IZH3 ADIPOR-like receptor IZH3, Saccharomyces cerevisiae

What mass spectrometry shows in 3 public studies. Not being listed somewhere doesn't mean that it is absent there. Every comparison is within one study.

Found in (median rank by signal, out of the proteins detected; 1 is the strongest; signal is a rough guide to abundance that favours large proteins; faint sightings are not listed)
- cultured cells: no. 2500 of 4400 (1 study)

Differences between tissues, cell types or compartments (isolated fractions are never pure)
- Saccharomyces cerevisiae cells expressing Elo3 bait grown in SCD complete medium | Elo3-isolated ER membranes vs whole cell lysate | 10x higher (n=3)
- Saccharomyces cerevisiae cells expressing Rtn1 bait grown in SCD complete medium | Rtn1-isolated ER membranes vs whole cell lysate | 9x higher (n=3)

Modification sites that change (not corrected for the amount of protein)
- S147 phosphorylation (Q07959): Saccharomyces cerevisiae wild-type cells grown in synthetic dextrose complete medium | nitrogen starvation vs exponential growth, wild type | 3.9x lower (n=6)